# FAP18, Flagellar associated protein, Chlamydomonas reinhardtii

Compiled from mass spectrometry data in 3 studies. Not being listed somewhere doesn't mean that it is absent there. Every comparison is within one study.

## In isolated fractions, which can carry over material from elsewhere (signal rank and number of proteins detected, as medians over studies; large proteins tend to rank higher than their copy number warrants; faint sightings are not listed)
cilia  no. 76 of 940 (1 study)
flagella, membrane and matrix  no. 92 of 560 (1 study)

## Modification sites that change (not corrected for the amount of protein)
S371 phosphorylation (CHLRE_10g450450v5): high light for 24 h vs normal light, in Chlamydomonas reinhardtii cells grown photoautotrophically in TP medium (strains CC-124, CC-125 and CC-4375 IFT46::YFP): 1.8× higher (n=12)